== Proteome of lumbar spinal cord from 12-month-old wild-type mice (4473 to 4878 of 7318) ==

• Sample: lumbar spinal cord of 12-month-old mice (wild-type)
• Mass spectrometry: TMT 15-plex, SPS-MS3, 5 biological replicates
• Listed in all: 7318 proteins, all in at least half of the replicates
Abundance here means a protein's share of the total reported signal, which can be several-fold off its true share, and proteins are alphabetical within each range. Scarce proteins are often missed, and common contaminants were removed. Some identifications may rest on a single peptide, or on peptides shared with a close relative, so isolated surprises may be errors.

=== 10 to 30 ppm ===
A2m (Alpha-2-macroglobulin-P); Acad11 (Acyl-CoA dehydrogenase family member 11); Actn2 (Alpha-actinin-2); Adgrg1 (Adhesion G-protein coupled receptor G1); Agap2 (Arf-GAP with GTPase, ANK repeat and PH domain-containing protein 2); Aldh1l2 (Mitochondrial 10-formyltetrahydrofolate dehydrogenase); Alox15 (Polyunsaturated fatty acid lipoxygenase ALOX15); Ankrd17 (Ankyrin repeat domain-containing protein 17); Arap2 (Arf-GAP with Rho-GAP domain, ANK repeat and PH domain-containing protein 2).
Arfip1 (Arfaptin-1); Arhgef1 (Rho guanine nucleotide exchange factor 1); Arl5a (ADP-ribosylation factor-like protein 5A); Asic1 (Acid-sensing ion channel 1); Bax (Apoptosis regulator BAX); Bcl2l2 (Bcl-2-like protein 2); Birc6 (Dual E2 ubiquitin-conjugating enzyme/E3 ubiquitin-protein ligase BIRC6); Bscl2 (Seipin); Cartpt (Cocaine- and amphetamine-regulated transcript protein).
Cbr2 (Carbonyl reductase [NADPH] 2); Cd63 (CD63 antigen); Cdh5 (Cadherin-5); Celsr2 (Cadherin EGF LAG seven-pass G-type receptor 2); Cfb (Complement factor B); Cfi (Complement factor I); Ciao1 (Probable cytosolic iron-sulfur protein assembly protein CIAO1); Clic5 (Chloride intracellular channel protein 5); Clpx (ATP-dependent clpX-like chaperone, mitochondrial).
Cnot3 (CCR4-NOT transcription complex subunit 3); Cog8 (Conserved oligomeric Golgi complex subunit 8); Commd10 (COMM domain-containing protein 10); Commd5 (COMM domain-containing protein 5); Commd6 (COMM domain-containing protein 6); Cyb5d2 (Neuferricin); Dcaf8 (DDB1- and CUL4-associated factor 8); Dgkh (Diacylglycerol kinase eta); Dgkz (Diacylglycerol kinase zeta).
Diaph2 (Protein diaphanous homolog 2); Dnajc27 (DnaJ homolog subfamily C member 27); Doc2a (Double C2-like domain-containing protein alpha); Dpcd (Protein DPCD); Dpm3 (Dolichol-phosphate mannosyltransferase subunit 3); Dstyk (Dual serine/threonine and tyrosine protein kinase); Dusp23 (Dual specificity protein phosphatase 23); Dut (Deoxyuridine 5'-triphosphate nucleotidohydrolase); Elmod1 (ELMO domain-containing protein 1).
Elmod2 (ELMO domain-containing protein 2); Elovl4 (Very long chain fatty acid elongase 4); Elovl5 (Very long chain fatty acid elongase 5); Eny2 (Transcription and mRNA export factor ENY2); Epb42 (Protein 4.2); Ergic2 (Endoplasmic reticulum-Golgi intermediate compartment protein 2); Fam120b (Constitutive coactivator of peroxisome proliferator-activated receptor gamma); Fam171a2 (Protein FAM171A2); Fgfr3 (Fibroblast growth factor receptor 3).
Golga2 (Golgin subfamily A member 2); Golt1b (Vesicle transport protein GOT1B); Gosr1 (Golgi SNAP receptor complex member 1); Grip1 (Glutamate receptor-interacting protein 1); Gucy1a1 (Guanylate cyclase soluble subunit alpha-1); H2-Q7 (H-2 class I histocompatibility antigen, Q7 alpha chain); Hemk2 (Methyltransferase HEMK2); Hp (Haptoglobin); Iap (IgE-binding protein).
Ifitm2 (Interferon-induced transmembrane protein 2); Igf1r (Insulin-like growth factor 1 receptor); Ilkap (Integrin-linked kinase-associated serine/threonine phosphatase 2C); Insr (Insulin receptor); Itgb5 (Integrin beta-5); Kank2 (KN motif and ankyrin repeat domain-containing protein 2); Kcna3 (Potassium voltage-gated channel subfamily A member 3); Kcna6 (Potassium voltage-gated channel subfamily A member 6); Kcnip4 (Kv channel-interacting protein 4).
Kif21b (Kinesin-like protein KIF21B); Larp4b (La-related protein 4B); Ldah (Lipid droplet-associated hydrolase); Ldlr (Low-density lipoprotein receptor); Lig3 (DNA ligase 3); Limd2 (LIM domain-containing protein 2); Lmtk3 (Serine/threonine-protein kinase LMTK3); Luc7l (Putative RNA-binding protein Luc7-like 1); Lysmd1 (LysM and putative peptidoglycan-binding domain-containing protein 1).
Magoh (Protein mago nashi homolog); Mark3 (MAP/microtubule affinity-regulating kinase 3); Mark4 (MAP/microtubule affinity-regulating kinase 4); Mia2 (Melanoma inhibitory activity protein 2); Miga1 (Mitoguardin 1); Mmgt1 (ER membrane protein complex subunit 5); Mrpl41 (Large ribosomal subunit protein mL41); Mrps10 (Small ribosomal subunit protein uS10m); Mrps21 (Small ribosomal subunit protein bS21m).
Mt-Cyb (Cytochrome b); Mta3 (Metastasis-associated protein MTA3); Mup1 (Major urinary protein 1); Myl4 (Myosin light chain 4); Myl9 (Myosin regulatory light polypeptide 9); Myoc (Myocilin); Nat14 (Probable N-acetyltransferase 14); Ncbp3 (Nuclear cap-binding protein subunit 3); Neo1 (Neogenin).
Nfic (Nuclear factor 1 C-type); Nipal3 (NIPA-like protein 3); Nt5c1a (Cytosolic 5'-nucleotidase 1A); Nup62 (Nuclear pore glycoprotein p62); Palmd (Palmdelphin); Parp1 (Poly [ADP-ribose] polymerase 1); Pcdhga4 (Protocadherin gamma-A4); Pcsk2 (Neuroendocrine convertase 2); Pde10a (cAMP and cAMP-inhibited cGMP 3',5'-cyclic phosphodiesterase 10A).
Pde1a (Dual specificity calcium/calmodulin-dependent 3',5'-cyclic nucleotide phosphodiesterase 1A); Pfdn5 (Prefoldin subunit 5); Plekhf1 (Pleckstrin homology domain-containing family F member 1); Plpp2 (Phospholipid phosphatase 2); Polr2e (DNA-directed RNA polymerases I, II, and III subunit RPABC1); Pomt2 (Protein O-mannosyl-transferase 2); Prickle2 (Prickle-like protein 2); Prpf3 (U4/U6 small nuclear ribonucleoprotein Prp3); Ptgs1 (Prostaglandin G/H synthase 1).
Ptpdc1 (Protein tyrosine phosphatase domain-containing protein 1); Ptprg (Receptor-type tyrosine-protein phosphatase gamma); Q8K207 (Uncharacterized protein C1orf21 homolog); Rab33a (Ras-related protein Rab-33A); Rabepk (Rab9 effector protein with kelch motifs); Rad54l2 (Helicase ARIP4); Ramp1 (Receptor activity-modifying protein 1); Rcan2 (Calcipressin-2); Rcn3 (Reticulocalbin-3).
Reck (Reversion-inducing cysteine-rich protein with Kazal motifs); Rela (Transcription factor p65); Rnaset2a (Ribonuclease T2-A); Robo1 (Roundabout homolog 1); Rprd1a (Regulation of nuclear pre-mRNA domain-containing protein 1A); Rps6ka4 (Ribosomal protein S6 kinase alpha-4); Rrm2b (Ribonucleoside-diphosphate reductase subunit M2 B); Sart1 (U4/U6.U5 tri-snRNP-associated protein 1); Sdc3 (Syndecan-3).
Sec61a2 (Protein transport protein Sec61 subunit alpha isoform 2); Seh1l (Nucleoporin SEH1); Sema4b (Semaphorin-4B); Serpina3n (Serine protease inhibitor A3N); Sfr1 (Swi5-dependent recombination DNA repair protein 1 homolog); Sh3bp1 (SH3 domain-binding protein 1); Sipa1l1 (Signal-induced proliferation-associated 1-like protein 1); Slc17a7 (Vesicular glutamate transporter 1); Slc25a16 (Solute carrier family 25 member 16).
Slc35f6 (Solute carrier family 35 member F6); Smdt1 (Essential MCU regulator, mitochondrial); Smpd3 (Sphingomyelin phosphodiesterase 3); Sox10 (Transcription factor SOX-10); Spcs3 (Signal peptidase complex subunit 3); Sptlc1 (Serine palmitoyltransferase 1); Srgap1 (SLIT-ROBO Rho GTPase-activating protein 1); Stk3 (Serine/threonine-protein kinase 3); Ston2 (Stonin-2).
Stx2 (Syntaxin-2); Taok2 (Serine/threonine-protein kinase TAO2); Tatdn1 (Deoxyribonuclease TATDN1); Tbck (TBC domain-containing protein kinase-like protein); Tbl1x (F-box-like/WD repeat-containing protein TBL1X); Tceal3 (Transcription elongation factor A protein-like 3); Tcof1 (Treacle protein); Tfe3 (Transcription factor E3); Tgoln1 (Trans-Golgi network integral membrane protein 1).
Tmem201 (Transmembrane protein 201); Tmem247 (Transmembrane protein 247); Tmem254 (Transmembrane protein 254); Tmem41b (Transmembrane protein 41B); Tmem87a (Transmembrane protein 87A); Tomm6 (Mitochondrial import receptor subunit TOM6 homolog); Tp53rkb (EKC/KEOPS complex subunit Tp53rkb); Trappc14 (Trafficking protein particle complex subunit 14); Trappc2 (Trafficking protein particle complex subunit 2).
Trmu (Mitochondrial tRNA-specific 2-thiouridylase 1); Tsc22d4 (TSC22 domain family protein 4); Ttc27 (Tetratricopeptide repeat protein 27); Ttc9c (Tetratricopeptide repeat protein 9C); Ttyh3 (Protein tweety homolog 3); Ube2d1 (Ubiquitin-conjugating enzyme E2 D1); Ubqln4 (Ubiquilin-4); Ucp3 (Putative mitochondrial transporter UCP3); Uevld (Ubiquitin-conjugating enzyme E2 variant 3).
Unc13c (Protein unc-13 homolog C); Use1 (Vesicle transport protein USE1); Usp10 (Ubiquitin carboxyl-terminal hydrolase 10); Vamp4 (Vesicle-associated membrane protein 4); Vamp8 (Vesicle-associated membrane protein 8); Washc3 (WASH complex subunit 3); Wdr82 (WD repeat-containing protein 82); Ybx3 (Y-box-binding protein 3); Zfpl1 (Zinc finger protein-like 1).
Znf428 (Zinc finger protein 428); Znrd2 (Protein ZNRD2).

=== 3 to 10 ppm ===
Aars2 (Alanine--tRNA ligase, mitochondrial); Abl2 (Tyrosine-protein kinase ABL2); Acsl5 (Long-chain-fatty-acid--CoA ligase 5); Adam17 (Disintegrin and metalloproteinase domain-containing protein 17); Adam9 (Disintegrin and metalloproteinase domain-containing protein 9); Ago1 (Protein argonaute-1); Akap5 (A-kinase anchor protein 5); Alg5 (Dolichyl-phosphate beta-glucosyltransferase); Alkbh3 (Alpha-ketoglutarate-dependent dioxygenase alkB homolog 3); Anapc2 (Anaphase-promoting complex subunit 2); Angel2 (Protein angel homolog 2); Ankrd13a (Ankyrin repeat domain-containing protein 13A); Arhgap17 (Rho GTPase-activating protein 17); Arhgdib (Rho GDP-dissociation inhibitor 2); Arhgef17 (Rho guanine nucleotide exchange factor 17); Arhgef18 (Rho guanine nucleotide exchange factor 18); Armh3 (Armadillo-like helical domain-containing protein 3); Asphd2 (Aspartate beta-hydroxylase domain-containing protein 2); Aspn (Asporin); Astn1 (Astrotactin-1); Atg12 (Ubiquitin-like protein ATG12); Atg4c (Cysteine protease ATG4C); Atpaf2 (ATP synthase mitochondrial F1 complex assembly factor 2); Bag4 (BAG family molecular chaperone regulator 4); Bend6 (BEN domain-containing protein 6).
Bid (BH3-interacting domain death agonist); Bloc1s1 (Biogenesis of lysosome-related organelles complex 1 subunit 1); Bmerb1 (bMERB domain-containing protein 1); Brk1 (Protein BRICK1); C9orf72 (Guanine nucleotide exchange factor C9orf72 homolog); Ca5b (Carbonic anhydrase 5B, mitochondrial); Cacng3 (Voltage-dependent calcium channel gamma-3 subunit); Cdc73 (Parafibromin); Cdh10 (Cadherin-10); Ceacam16 (Cell adhesion molecule CEACAM16); Celf4 (CUGBP Elav-like family member 4); Cers1 (Ceramide synthase 1); Cggbp1 (CGG triplet repeat-binding protein 1); Cherp (Calcium homeostasis endoplasmic reticulum protein); Clvs2 (Clavesin-2); Cmc1 (COX assembly mitochondrial protein homolog); Cox20 (Cytochrome c oxidase assembly protein COX20, mitochondrial); Csnk1e (Casein kinase I isoform epsilon); Ctcf (Transcriptional repressor CTCF); Ctif (CBP80/20-dependent translation initiation factor); Cttnbp2 (Cortactin-binding protein 2); Ctu2 (Cytoplasmic tRNA 2-thiolation protein 2); Cyp27a1 (Sterol 26-hydroxylase, mitochondrial); Cyth2 (Cytohesin-2); Derl1 (Derlin-1).
Dgat1 (Diacylglycerol O-acyltransferase 1); Dgkg (Diacylglycerol kinase gamma); Dhcr24 (Delta(24)-sterol reductase); Dmwd (Dystrophia myotonica WD repeat-containing protein); Dnah5 (Dynein axonemal heavy chain 5); Dnajb12 (DnaJ homolog subfamily B member 12); Dnajc9 (DnaJ homolog subfamily C member 9); Dnlz (DNL-type zinc finger protein); Dph2 (2-(3-amino-3-carboxypropyl)histidine synthase subunit 2); Dpy19l1 (Protein C-mannosyl-transferase DPY19L1); Eef1akmt1 (EEF1A lysine methyltransferase 1); Elapor2 (Endosome/lysosome-associated apoptosis and autophagy regulator family member 2); Elfn1 (Protein ELFN1); Engase (Cytosolic endo-beta-N-acetylglucosaminidase); Fads6 (Fatty acid desaturase 6); Fbxo6 (F-box only protein 6); Fdft1 (Squalene synthase); Fggy (FGGY carbohydrate kinase domain-containing protein); Fhl2 (Four and a half LIM domains protein 2); Focad (Focadhesin); Frmd4a (FERM domain-containing protein 4A); Frmd5 (FERM domain-containing protein 5); Fundc1 (FUN14 domain-containing protein 1); Ghdc (GH3 domain-containing protein); Git2 (ARF GTPase-activating protein GIT2).
Glra3 (Glycine receptor subunit alpha-3); Gng7 (Guanine nucleotide-binding protein G(I)/G(S)/G(O) subunit gamma-7); Gramd4 (GRAM domain-containing protein 4); Grb14 (Growth factor receptor-bound protein 14); Gulp1 (PTB domain-containing engulfment adapter protein 1); H6pd (GDH/6PGL endoplasmic bifunctional protein); Hars2 (Histidine--tRNA ligase, mitochondrial); Hdac5 (Histone deacetylase 5); Hoxa11 (Homeobox protein Hox-A11); Ier3ip1 (Immediate early response 3-interacting protein 1); Ikbkg (NF-kappa-B essential modulator); Inhca (Inhibitor of carbonic anhydrase); Itgam (Integrin alpha-M); Itih1 (Inter-alpha-trypsin inhibitor heavy chain H1); Itpr3 (Inositol 1,4,5-trisphosphate-gated calcium channel ITPR3); Jak1 (Tyrosine-protein kinase JAK1); Jakmip1 (Janus kinase and microtubule-interacting protein 1); Jph1 (Junctophilin-1); Kbtbd3 (Kelch repeat and BTB domain-containing protein 3); Kcnd3 (A-type voltage-gated potassium channel KCND3); Klhdc7a (Kelch domain-containing protein 7A); Lamtor1 (Ragulator complex protein LAMTOR1); Lingo1 (Leucine-rich repeat and immunoglobulin-like domain-containing nogo receptor-interacting protein 1); Lipa (Lysosomal acid lipase/cholesteryl ester hydrolase); Lpp (Lipoma-preferred partner homolog).
Lrrn1 (Leucine-rich repeat neuronal protein 1); Lyz2 (Lysozyme C-2); Mapkapk2 (MAP kinase-activated protein kinase 2); Mcur1 (Mitochondrial calcium uniporter regulator 1); Med25 (Mediator of RNA polymerase II transcription subunit 25); Mipep (Mitochondrial intermediate peptidase); Mov10 (Putative helicase MOV-10); Mrpl1 (Large ribosomal subunit protein uL1m); Mrpl32 (Large ribosomal subunit protein bL32m); Mrpl57 (Large ribosomal subunit protein mL63); Mrps33 (Small ribosomal subunit protein mS33); Msi1 (RNA-binding protein Musashi homolog 1); Mthfd2l (Bifunctional methylenetetrahydrofolate dehydrogenase/cyclohydrolase 2, mitochondrial); Mtrex (Exosome RNA helicase MTR4); Mtss2 (Protein MTSS 2); Naa35 (N-alpha-acetyltransferase 35, NatC auxiliary subunit); Ncbp2 (Nuclear cap-binding protein subunit 2); Ncoa7 (Nuclear receptor coactivator 7); Nek1 (Serine/threonine-protein kinase Nek1); Nemf (Ribosome quality control complex subunit NEMF); Nme7 (Nucleoside diphosphate kinase homolog 7); Nsg1 (Neuronal vesicle trafficking-associated protein 1); Nubp2 (Cytosolic Fe-S cluster assembly factor NUBP2); Nudt17 (m7GpppN-mRNA hydrolase NUDT17); Nudt7 (Peroxisomal coenzyme A diphosphatase NUDT7).
Nup214 (Nuclear pore complex protein Nup214); Nup85 (Nuclear pore complex protein Nup85); Nxn (Nucleoredoxin); Ogfr (Opioid growth factor receptor); P4ha1 (Prolyl 4-hydroxylase subunit alpha-1); Panx2 (Pannexin-2); Pde1c (Dual specificity calcium/calmodulin-dependent 3',5'-cyclic nucleotide phosphodiesterase 1C); Pde4a (3',5'-cyclic-AMP phosphodiesterase 4A); Pecam1 (Platelet endothelial cell adhesion molecule); Pex5 (Peroxisomal targeting signal 1 receptor); Pikfyve (1-phosphatidylinositol 3-phosphate 5-kinase); Pja1 (E3 ubiquitin-protein ligase Praja-1); Pla2g6 (85/88 kDa calcium-independent phospholipase A2); Plgrkt (Plasminogen receptor (KT)); Plrg1 (Pleiotropic regulator 1); Podxl (Podocalyxin); Podxl2 (Podocalyxin-like protein 2); Pofut1 (GDP-fucose protein O-fucosyltransferase 1); Ppig (Peptidyl-prolyl cis-trans isomerase G); Ppp4c (Serine/threonine-protein phosphatase 4 catalytic subunit); Prcp (Lysosomal Pro-X carboxypeptidase); Prkg1 (cGMP-dependent protein kinase 1); Prmt8 (Protein arginine N-methyltransferase 8); Prpf31 (U4/U6 small nuclear ribonucleoprotein Prp31); Psmd10 (26S proteasome non-ATPase regulatory subunit 10).
Ptp4a2 (Protein tyrosine phosphatase type IVA 2); Q6PIU9 (Uncharacterized protein FLJ45252 homolog); Rab34 (Ras-related protein Rab-34); Rabgap1l (Rab GTPase-activating protein 1-like); Reps2 (RalBP1-associated Eps domain-containing protein 2); Retreg3 (Reticulophagy regulator 3); Rln1 (Prorelaxin 1); Rmnd5a (E3 ubiquitin-protein ligase RMND5A); Rpe (Ribulose-phosphate 3-epimerase); Rprd1b (Regulation of nuclear pre-mRNA domain-containing protein 1B); S100a10 (Protein S100-A10); Sdc4 (Syndecan-4); Sephs1 (Selenide, water dikinase 1); Sephs2 (Selenide, water dikinase 2); Serhl (Serine hydrolase-like protein); Sf3a2 (Splicing factor 3A subunit 2); Sh3bp5l (SH3 domain-binding protein 5-like); Sipa1l2 (Signal-induced proliferation-associated 1-like protein 2); Sirt3 (NAD-dependent protein deacetylase sirtuin-3); Slc12a4 (Solute carrier family 12 member 4); Slc13a3 (Na(+)/dicarboxylate cotransporter 3); Slc1a1 (Excitatory amino acid transporter 3); Slc39a6 (Zinc transporter ZIP6); Slc6a2 (Sodium-dependent noradrenaline transporter); Smpdl3b (Acid sphingomyelinase-like phosphodiesterase 3b).
Snx33 (Sorting nexin-33); Spag7 (Sperm-associated antigen 7); Spata2 (Spermatogenesis-associated protein 2); Specc1l (Cytospin-A); Spon1 (Spondin-1); Stac2 (SH3 and cysteine-rich domain-containing protein 2); Stam2 (Signal transducing adapter molecule 2); Stau1 (Double-stranded RNA-binding protein Staufen homolog 1); Steap3 (Metalloreductase STEAP3); Stim2 (Stromal interaction molecule 2); Swap70 (Switch-associated protein 70); Tex264 (Testis-expressed protein 264 homolog); Tfip11 (Tuftelin-interacting protein 11); Tgfa (Protransforming growth factor alpha); Timm17a (Mitochondrial import inner membrane translocase subunit Tim17-A); Timm8a1 (Mitochondrial import inner membrane translocase subunit Tim8 A); Tmem100 (Transmembrane protein 100); Tmem120a (Transmembrane protein 120A); Tmem151a (Transmembrane protein 151A); Tmem177 (Transmembrane protein 177); Tmem229a (Transmembrane protein 229A); Tmem64 (Transmembrane protein 64); Tmem70 (Transmembrane protein 70, mitochondrial); Tmub1 (Transmembrane and ubiquitin-like domain-containing protein 1); Trappc1 (Trafficking protein particle complex subunit 1).
Tspan6 (Tetraspanin-6); Tspan9 (Tetraspanin-9); Tubgcp3 (Gamma-tubulin complex component 3); Txlna (Alpha-taxilin); Txnl4a (Thioredoxin-like protein 4A); Tyw5 (tRNA wybutosine-synthesizing protein 5); Ube2g1 (Ubiquitin-conjugating enzyme E2 G1); Ubl7 (Ubiquitin-like protein 7); Ubxn7 (UBX domain-containing protein 7); Usp13 (Ubiquitin carboxyl-terminal hydrolase 13); Vash1 (Tubulinyl-Tyr carboxypeptidase 1); Vwf (von Willebrand factor); Wars2 (Tryptophan--tRNA ligase, mitochondrial); Wdsub1 (WD repeat, SAM and U-box domain-containing protein 1); Znf598 (E3 ubiquitin-protein ligase ZNF598).